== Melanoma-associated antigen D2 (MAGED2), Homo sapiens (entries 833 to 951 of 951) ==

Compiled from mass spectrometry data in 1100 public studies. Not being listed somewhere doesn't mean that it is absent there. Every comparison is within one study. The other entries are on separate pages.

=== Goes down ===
day 59 duct-like organoids vs day 13 pancreatic progenitors, in pancreatic cells differentiated in vitro from human embryonic stem cell line HUES8: 1.5-fold (n=3)
diclofenac (6 h) vs untreated, in primary human hepatocytes in culture: 2.6-fold (n=3)
KSFM vs MEM culture medium in RWPE-1 cells, in human RWPE-1 benign prostate epithelial cells: 1.7-fold (n=3)
FB23-2 (8 µM, 24 h) vs DMSO, in patient-derived SU-DIPGXIII diffuse midline glioma cells: 1.8-fold (n=3)
MZ1-resistant vs parental, in human SUM159 breast cancer cells: 1.6-fold (n=4)
oxaliplatin vs untreated, both with OGT knockdown, in human SW620 colorectal cancer cells: 4.5-fold (n=3)
SW620 vs SW480 cells, in human SW620 colorectal adenocarcinoma cells vs human SW480 colorectal adenocarcinoma cells: 1.8-fold (n=3)
Semliki Forest virus infection vs mock, in human THP-1 cells: 1.7-fold (n=4)
MVA infection (12 h) vs mock-infected (12 h), in PMA-differentiated human THP-1 macrophages: 1.3-fold (n=2)
MVA infection with cytosine arabinoside (12 h) vs mock-infected (12 h), in PMA-differentiated human THP-1 macrophages: 1.3-fold (n=2)
laminar vs oscillatory shear stress, in human umbilical vein endothelial cells (HUVEC) cultured under flow or static conditions: 1.7-fold (n=4)
TBXT-inhibiting DARPin D4 vs control DARPin E3_5, both with non-targeting sgRNA, in human UM-Chor1 chordoma cells expressing Cas9: 1.5-fold (n=3)
TBXT-inhibiting DARPin D4 vs control DARPin E3_5, both with IGFBP3 knockout, in human UM-Chor1 chordoma cells expressing Cas9: 1.7-fold (n=3)

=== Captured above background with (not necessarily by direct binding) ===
FLAG-RSK3 pull-down vs empty FLAG vector pull-down, in anti-FLAG pull-downs from human 293GP cells: quantified only in FLAG-RSK3 (n=3)
EZH2 pull-down vs IgG control, in anti-EZH2 pull-downs from human DIPG007 diffuse midline glioma cells vs anti-IgG control pull-downs from human DIPG007 diffuse midline glioma cells: 3.1-fold (n=3)
wild-type Sec61b pull-down vs control pull-down, in Sec61b pull-downs from human HEK293 cells: 10-fold (n=2)
wild-type Sec61b pull-down with ER stress-inducing drug vs control pull-down, in Sec61b pull-downs from human HEK293 cells: 11-fold (n=2)
FLAG-POLR3B wild type pull-down vs empty FLAG vector, both with riluzole, in anti-FLAG pull-downs from human HEK293 cells transfected with FLAG-tagged constructs: quantified only in WT riluzole (n=3)
TurboID-TTC5 pull-down vs untagged cells, both DMSO, in streptavidin pull-downs of biotinylated proteins from human Flp-In T-REx HEK293 cells: 2.5-fold (n=2)
TurboID-SCAPER pull-down vs untagged cells, both with combretastatin A4, in streptavidin pull-downs of biotinylated proteins from human Flp-In T-REx HEK293 cells: 6.4-fold (n=2)
GATAD1 S102A pull-down vs non-induced control, in anti-FLAG pull-downs from human Flp-In T-REx HEK-293 cells expressing BirA-FLAG-GATAD1: 2.6-fold (n=3)
MAGOH-Δ37 pull-down vs anti-FLAG control, in anti-FLAG pull-downs from human HEK-293 cells: quantified only in MAGOH-Δ37 (n=3)
TurboID-RNF10 (24 h) pull-down vs TurboID-eGFP (6 h induction) pull-down, in streptavidin pull-downs of biotinylated proteins from human HEK293 Flp-In cells expressing TurboID-RNF10 vs streptavidin pull-downs of biotinylated proteins from human HEK293 Flp-In cells expressing TurboID-eGFP: 2.2-fold (n=3)
Strep-tagged ubiquitin pull-down vs empty beads, in Strep-Tactin pull-downs from human HEK293T whole cell extract: 3.8-fold (n=3)
GFP-TRIB2 pull-down vs GFP alone, in anti-GFP pull-downs from human HEK293T cells transiently expressing GFP-fusion proteins: 4.1-fold (n=3)
SFB-FAM134B pull-down vs SFB-empty pull-down, both with non-targeting siRNA, in pull-downs of SFB-tagged proteins from human HEK293T cells: 2.4-fold (n=3)
3xFLAG-DIDO1 pull-down vs empty vector, in anti-FLAG pull-downs from human HEK293T cells transiently transfected with 3xFLAG constructs: 2.3-fold (n=3)
Af1521 beads vs empty beads, with macrodomain 1 mutant PARP14 expressed, in Af1521 macrodomain pull-downs from human HEK293T cells expressing YFP-PARP14 vs empty control-bead pull-downs from human HEK293T cells expressing YFP-PARP14: 2.4-fold (n=5, technical repeats)
FLAG-STREP-Elongin-C/MYC-Elongin-B pull-down vs FLAG-STREP empty vector pull-down, in anti-FLAG/STREP affinity purifications from human HEK293T cells: 2-fold (n=3)
TOMM22-FLAG pull-down vs empty vector pull-down, in anti-FLAG pull-downs from mitochondria of human HEK293T cells: quantified only in TOMM22-FLAG (n=4)
TOMM22-FLAG pull-down vs empty vector pull-down, both after tBu-PhoX crosslinking, in anti-FLAG pull-downs from mitochondria of human HEK293T cells: quantified only in TOMM22-FLAG crosslinked (n=5)
MCP-HSF1-VIRF2 pull-down vs unfused MCP pull-down, in anti-FLAG pull-downs from human HEK293T cells expressing dCas9 and a CXCR4-targeting gRNA: 4.8-fold (n=4)
MCP-VIRF2-HSF1 pull-down vs unfused MCP pull-down, in anti-FLAG pull-downs from human HEK293T cells expressing dCas9 and a CXCR4-targeting gRNA: 6.6-fold (n=4)
MCP-MLLx3-HSF1 pull-down vs unfused MCP pull-down, in anti-FLAG pull-downs from human HEK293T cells expressing dCas9 and a CXCR4-targeting gRNA: 8.3-fold (n=4)
MCP-HSF1-BEL1 pull-down vs unfused MCP pull-down, in anti-FLAG pull-downs from human HEK293T cells expressing dCas9 and a CXCR4-targeting gRNA: 13-fold (n=4); this study has 4 more such comparisons
BBS4-GFP pull-down vs GFP alone, in anti-GFP pull-downs from human HEK293T cells transfected with GFP constructs: quantified only in BBS4 bait (n=4)
BBS6-GFP pull-down vs GFP alone, in anti-GFP pull-downs from human HEK293T cells transfected with GFP constructs: quantified only in BBS6 bait (n=4)
HBc-HA pull-down vs empty vector control pull-down, in anti-HA pull-downs from human HepG2-NTCP cells transfected with empty vector or HA-tagged hepatitis B virus core protein: quantified only in HBc-HA (n=3)
anti-DCAF1 pull-down vs IgG pull-down, VPR08 (150)-treated cells, in immunoprecipitates from human JJN3 myeloma cells: quantified only in DCAF1 VPR08 150 (n=3)
anti-DCAF1 pull-down vs IgG pull-down, VPR08 (300)-treated cells, in immunoprecipitates from human JJN3 myeloma cells: quantified only in DCAF1 VPR08 300 (n=3)
EV RNA-tagged pull-down vs control, 1 h co-incubation, in RNA-binding protein pull-downs from human Jurkat T cells co-incubated with EVs from RBE cells: 2.1-fold (n=3)
SpCas9-Flag pull-down vs empty-vector control pull-down, in anti-FLAG pull-downs from human MDA-MB-231 cells: 5.9-fold (n=3)
IFNAR2-TurboID vs Lyn11-GFP-TurboID, both with IFN-α2 for 60 min, in streptavidin pull-downs of biotinylated proteins from human MRC-5/hTERT lung fibroblasts expressing TurboID fusions: 3.9-fold (n=3)
TYK2-TurboID vs TurboID-GFP-NES, no IFN-α2, in streptavidin pull-downs of biotinylated proteins from human MRC-5/hTERT lung fibroblasts expressing TurboID fusions: 3-fold (n=3)
TYK2-TurboID vs TurboID-GFP-NES, both with IFN-α2 for 20 min, in streptavidin pull-downs of biotinylated proteins from human MRC-5/hTERT lung fibroblasts expressing TurboID fusions: 3.3-fold (n=3)
TYK2-TurboID vs TurboID-GFP-NES, both with IFN-α2 for 120 min, in streptavidin pull-downs of biotinylated proteins from human MRC-5/hTERT lung fibroblasts expressing TurboID fusions: 3.1-fold (n=3)
RNF4-TULIP2 pull-down vs RNF4-TULIP2-ΔGG pull-down, in Ni-NTA pull-downs of RNF4-TULIP2 constructs from human U2OS cells: quantified only in RNF4-TULIP2 (n=2)
GFP-FAM111A wild type with doxycycline vs no doxycycline, in GFP-Trap pull-downs from human U2OS cells with doxycycline-inducible GFP-FAM111 constructs: 2.9-fold (n=3)
YFP-PML pull-down vs wild-type control pull-down, both untreated, in anti-GFP nanobody pull-downs from nuclear extracts of human U2OS cells: 6.6-fold (n=4)
YFP-PML pull-down vs wild-type control pull-down, both treated with 1 uM arsenic for 2 h, in anti-GFP nanobody pull-downs from nuclear extracts of human U2OS cells: 7.8-fold (n=4)
GFP-VPS4a pull-down vs GFP control pull-down, in anti-GFP pull-downs from human U2OS cells: 15-fold (n=3)

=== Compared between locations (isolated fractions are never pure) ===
embryonal carcinoma cells vs foreskin fibroblasts, in Homo sapiens: 2.8-fold higher (n=3)
nucleus vs cytosol, resting cells, in Homo sapiens CD4+ T cells: 3.8-fold lower (n=3)
membrane/organelle fraction vs cytosol, resting cells, in Homo sapiens CD4+ T cells: 2.2-fold lower (n=3)
cortical plate vs ventricular zone, in microdissected layers of human developing neocortex: 2.7-fold lower (n=4, technical repeats)
nucleus vs cytoplasm in mock-infected cells, in Homo sapiens cultured cells: 29-fold lower (n=4)
cultured fibroblasts vs cultured keratinocytes, in Homo sapiens: 2.3-fold higher (n=5)
embryonic stem cells vs foreskin fibroblasts, in Homo sapiens: 2.4-fold higher (n=3)
fibroblasts vs embryonic stem cells, in Homo sapiens: 2.3-fold lower (n=3)
fibroblasts vs iPSCs, in Homo sapiens: 1.6-fold lower (n=3)
foreskin fibroblasts vs HS980 embryonic stem cells, in Homo sapiens: 1.7-fold lower (n=3)
immortalized HCMEC/D3 cells vs primary HBMVEC, in Homo sapiens: 1.8-fold lower (n=3)
nuclear fraction vs cytoplasmic fraction, in Homo sapiens HEK293F cells: 4-fold lower (n=4)
hepatic stellate cells vs hepatocytes, in Homo sapiens: 47-fold higher (n=3)
HepG2 cells vs PH5CH hepatocytes, in Homo sapiens: 1.6-fold lower (n=3)
HT-29 cells vs iPSCs, in Homo sapiens: 3.3-fold lower (n=3)
Huh-7 Lunet hepatoma cells vs HEK293 cells, in Homo sapiens: 2.2-fold lower (n=4)
hiPS cells vs HEK293 cells, both carrying inducible KRAB-dCas9, in Homo sapiens: 11-fold higher (n=3)
KURAMOCHI vs OVSAHO cells, in Homo sapiens: 1.7-fold lower (n=6)
KURAMOCHI vs NIHOVCAR3 cells, in Homo sapiens: 1.6-fold higher (n=6)
liver sinusoidal endothelial cells vs hepatocytes, in Homo sapiens: 66-fold higher (n=3)
nucleus vs whole cell input, in human neural stem cells: 3.3-fold lower (n=4)
nucleus vs cytosol, in human neural stem cells: 3.7-fold lower (n=4)
hSYN1::dTomato+ neurons vs SOX2::EGFP+ progenitors at day 40, in Homo sapiens: 1.7-fold lower (n=3)
hSYN1::dTomato+ neurons vs SOX2::EGFP+ progenitors at day 60, in Homo sapiens: 1.8-fold lower (n=3)
hSYN1::dTomato+ neurons vs SOX2::EGFP+ progenitors at day 90, in Homo sapiens: 1.5-fold lower (n=3)
hSYN1::dTomato+ neurons vs SOX2::EGFP+ progenitors at day 120, in Homo sapiens: 1.4-fold lower (n=3)
islets vs exocrine tissue, non-pregnant, in Homo sapiens: 1.5-fold higher (n=6)
RKO cells vs iPSCs, in Homo sapiens: 3.2-fold lower (n=3)
fibroblast-like synoviocytes vs mesenchymal stromal cells, in Homo sapiens: 1.8-fold lower (n=5)
extruded nanovesicles vs whole cell lysate, in Homo sapiens trophectoderm stem cells: 2.2-fold lower (n=5)

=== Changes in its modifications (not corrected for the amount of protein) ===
K107 acetylation (Q9UNF1): KANSL2 knockout vs wild type, in human JJN3 multiple myeloma cells: 1.8-fold lower (n=4)
K207 ubiquitylation (GlyGly on lysine) (Q9UNF1): atrial fibrillation vs sinus rhythm, in left atrial appendage tissue of patients undergoing cardiac valve surgery: 1.5-fold lower (n=3)
K422 GlyGly(K) remnant of ubiquitin and ISG15 conjugation (Q9UNF1): ISG15 knockdown vs control, in lipid droplets isolated from oleic acid-treated, Mycobacterium tuberculosis-infected human THP-1 macrophages: quantified only in Control (n=3)
S157 phosphorylation (Q9UNF1): 8 days vs 0 min of differentiation, in human pluripotent stem cells differentiating into cerebral organoids: 1.7-fold higher (n=4)
S162 phosphorylation (Q9UNF1): CT45 siRNA vs control siRNA, carboplatin, in human 59M ovarian cancer cells: 1.8-fold higher (n=4)
S162 phosphorylation (Q9UNF1): monkeypox virus infection (24 h) vs mock, in human foreskin fibroblast HFF-1 cells: quantified only in MPXV 24 h (n=5)
S190 phosphorylation (Q9UNF1): okadaic acid vs untreated, in human retinal pigment epithelial cells: 1.5-fold lower (n=3)
S190 phosphorylation (Q9UNF1): kinase-dead DYRK1A(K188R)-SFB vs wild-type DYRK1A-SFB overexpression, in human RPE-1 retinal pigment epithelial cells: 1.3-fold lower (n=4)
S191 phosphorylation (Q9UNF1): monkeypox virus infection (24 h) vs mock, in human foreskin fibroblast HFF-1 cells: 1.5-fold higher (n=5)
S191 phosphorylation (Q9UNF1): okadaic acid vs untreated, in human retinal pigment epithelial cells: 1.5-fold lower (n=3)
S191 phosphorylation (Q9UNF1): additional 10% serum (10 min) vs untreated, in human SU-DHL-4 cells: 28-fold higher (n=4)
S191 phosphorylation (Q9UNF1): MRTX1257 (72 h) vs DMSO, in human SW837 colorectal cancer cells: 1.6-fold higher (n=4)
S2 phosphorylation (Q9UNF1): CT45 siRNA vs control siRNA, carboplatin, in human 59M ovarian cancer cells: 1.7-fold higher (n=4)
S2 phosphorylation (Q9UNF1): mavacamten vs DMSO control, in human cardiac organoids derived from pluripotent stem cells in culture: 3.8-fold higher (n=4)
S2 phosphorylation (Q9UNF1): DYRK1B-SFB overexpression (doxycycline, 36 h) vs DYRK1B control line, in human RPE1 epithelial cells: 1.3-fold lower (n=2)
S2 and/or S5 phosphorylation (Q9UNF1): Salmonella infection (30 min) vs uninfected, in human HCT116 cells: 1.5-fold higher (n=3)
S2 and/or S5 phosphorylation (Q9UNF1): okadaic acid vs untreated, in human retinal pigment epithelial cells: 1.6-fold higher (n=3)
S218 phosphorylation (Q9UNF1): z-VAD-FMK added to carfilzomib vs carfilzomib alone, in human MM.1S multiple myeloma cells: 3.7-fold higher (n=3)
S247 phosphorylation (Q9UNF1): MRTX1257 (24 h) vs DMSO, in human NCI-H358 lung cancer cells: 1.6-fold lower (n=4)
S247 phosphorylation (Q9UNF1): MRTX1257 (24 h) vs DMSO, in human MIA PaCa-2 pancreatic cancer cells: 1.8-fold lower (n=4)
S247 phosphorylation (Q9UNF1): vvDD-IL2 vaccinia virus infection vs mock, in human PANC-1 pancreatic carcinoma cells: 1.9-fold lower (n=4)
S247 phosphorylation (Q9UNF1): USP7 inhibitor (2 h) vs untreated, in human retinal pigment epithelial cells: 1.3-fold lower (n=3)
S247 phosphorylation (Q9UNF1): okadaic acid vs untreated, in human retinal pigment epithelial cells: 1.8-fold lower (n=3)
S247 phosphorylation (Q9UNF1): DYRK1B-SFB overexpression (doxycycline, 36 h) vs DYRK1B control line, in human RPE1 epithelial cells: 1.4-fold lower (n=2)
S247 phosphorylation (Q9UNF1): MRTX1257 (24 h) vs DMSO, in human SW837 colorectal cancer cells: 1.3-fold lower (n=4)
S247 phosphorylation (Q9UNF1): MRTX1257 (72 h) vs DMSO, in human SW837 colorectal cancer cells: 2.2-fold lower (n=4)
S264 phosphorylation (Q9UNF1): 10% serum (10 min) vs untreated, in human cardiac myocytes (HCM) in culture: 83-fold higher (n=4)
S264 phosphorylation (Q9UNF1): vvDD-IL2 vaccinia virus infection vs mock, in human PANC-1 pancreatic carcinoma cells: 1.9-fold higher (n=4)
S265 phosphorylation (Q9UNF1): carboplatin vs untreated, control siRNA, in human 59M ovarian cancer cells: 2.7-fold higher (n=4)
S265 phosphorylation (Q9UNF1): vvDD-IL2 vaccinia virus infection vs mock, in human PANC-1 pancreatic carcinoma cells: 1.8-fold higher (n=4)
S265 phosphorylation (Q9UNF1): DYRK1B-SFB overexpression (doxycycline, 36 h) vs DYRK1B control line, in human RPE1 epithelial cells: 1.5-fold higher (n=2)
S265 phosphorylation (Q9UNF1): ionizing irradiation vs untreated, urea lysis, in human U2OS osteosarcoma cells: 4.1-fold higher (n=3)
S5 phosphorylation (Q9UNF1): CT45 siRNA vs control siRNA, carboplatin, in human 59M ovarian cancer cells: 2.2-fold higher (n=4)
T72 phosphorylation (Q9UNF1): MRTX1257 (24 h) vs DMSO, in human MIA PaCa-2 pancreatic cancer cells: 1.5-fold lower (n=4)
T72 phosphorylation (Q9UNF1): vvDD-IL2 vaccinia virus infection vs mock, in human PANC-1 pancreatic carcinoma cells: 2.3-fold lower (n=4)
T72 phosphorylation (Q9UNF1): USP7 inhibitor (2 h) vs untreated, in human retinal pigment epithelial cells: 2.2-fold higher (n=3)
T72 phosphorylation (Q9UNF1): LB-100 (4 µM, 12 h) vs untreated, in human SW-480 colorectal adenocarcinoma cells: 2.4-fold higher (n=4)
T72 phosphorylation (Q9UNF1): MRTX1257 (72 h) vs DMSO, in human SW837 colorectal cancer cells: 1.5-fold lower (n=4)